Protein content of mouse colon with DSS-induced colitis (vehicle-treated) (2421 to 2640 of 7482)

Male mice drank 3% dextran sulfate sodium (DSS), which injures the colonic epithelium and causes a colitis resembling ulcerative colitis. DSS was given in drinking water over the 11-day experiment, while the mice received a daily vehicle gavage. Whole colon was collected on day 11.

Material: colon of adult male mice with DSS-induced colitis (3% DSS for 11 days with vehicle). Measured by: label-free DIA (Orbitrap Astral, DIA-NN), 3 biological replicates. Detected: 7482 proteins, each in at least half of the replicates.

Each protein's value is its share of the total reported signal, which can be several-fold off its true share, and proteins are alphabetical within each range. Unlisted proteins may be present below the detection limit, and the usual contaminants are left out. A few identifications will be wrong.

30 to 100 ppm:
Acbd3
Acot13
Acot2
Acot8
Acox1
Adpgk
Aip
Ankfy1
Ankrd44
Ano1
Ap1m1
Ap4m1
Apoc3
Apoh
Apol10a
Atad3a
Atp11b
Bag1
Bag6
Baiap2l1
Bcas1
Birc2
Bola2
Cad
Camk1d
Ccar2
Ccs
Cd82
Cdc5l
Cdv3
Chgb
Chmp2a
Chordc1
Cirbp
Clic5
Clip2
Cnot1
Cnpy3
Cog8
Colgalt1
Cops8
Coro7
Cr1l
Crkl
Ctnna2
Cul3
Dda1
Ddi2
Ddx42
Dhrs1
Dhx35
Dkc1
Dmpk
Drap1
Dync1li2
Eci2
Emc7
Enpep
Entpd5
Ermp1
Ero1a
Esam
Exoc3
Exoc5
F2
Fam98b
Far1
Fkbp15
Fmo2
Gabarapl2
Gal
Gba1
Gbp3
Gbp6
Gipc1
Glb1
Gnpnat1
Golph3
Gps1
Gtpbp4
Gzma
Hcls1
Hdgfl2
Hip1
Ier3ip1
Ikbip
Ilf3
Irf3
Itm2b
Itpr3
Jpt2
Kpna6
Ktn1
Kynu
L2hgdh
Lama5
Lamtor1
Larp4b
Lims2
Lin7c
Lpcat2
Man2b1
Maob
Mbd2
Mcm6
Mgst1
Mia3
Mmp10
Mpdu1
Mrpl40
Mrps31
Mtch2
Mtco1
Mtx2
Mxra8
Myg1
Myo15b
Naa10
Naa15
Naprt
Naxd
Ncf2
Ndufaf2
Nfyc
Nhlrc2
Nmral1
Nomo1
Npepl1
Nqo2
Nt5c2
Nt5c3a
Nup62
Ogfr
Otud4
Paip1
Pccb
Pcdh1
Pcx
Pcyox1
Penk
Pfdn1
Plscr1
Plvap
Pmpca
Pof1b
Poglut1
Pold2
Ppie
Ppme1
Prkab1
Prmt5
Prss32
Psap
Psat1
Psip1
Psmd9
Ptgr1
Ptprf
Pum1
Pxn
Rab21
Rap1a
Raver1
Rcn1
Rhob
Rock2
Rp2
Rsl1d1
Sae1
Samm50
Saraf
Sdsl
Sec62
Serpina10
Sf1
Sh3gl1
Sidt2
Slc26a2
Slc44a1
Slco2a1
Smug1
Snx27
Snx4
Snx9
Ssrp1
Stxbp1
Sult1a1
Synj1
Tars2
Tbl2
Tbrg4
Tfg
Thbs1
Timm8b
Tjp1
Tmt1b
Tnxb
Tomm5
Tram1
Trio
Ttc13
Ttc38
Uba2
Uba6
Ube2h
Ufd1
Ugt1a6
Umps
Uqcrh
Usp15
Usp7
Vamp8
Vav1
Vcan
Vps4a
Vsig1
Wdr75
Yeats4
Yipf6
Zmpste24